== SPAC607.02c – UPF0653 protein C607.02c, Schizosaccharomyces pombe [Q9US15] ==

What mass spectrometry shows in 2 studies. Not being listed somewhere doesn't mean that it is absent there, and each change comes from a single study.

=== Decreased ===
Schizosaccharomyces pombe whole-cell lysates; phosphate-free medium for 8 h vs before starvation: 1.6x
Schizosaccharomyces pombe whole-cell lysates; phosphate-free medium for 12 h vs before starvation: 1.9x
Schizosaccharomyces pombe whole-cell lysates; phosphate-free medium for 24 h vs before starvation: 2.1x
culture medium of Schizosaccharomyces pombe cells grown in defined synthetic medium for 12 h; phosphate starvation for 12 h vs phosphate-replete medium: 2.1x (n=3)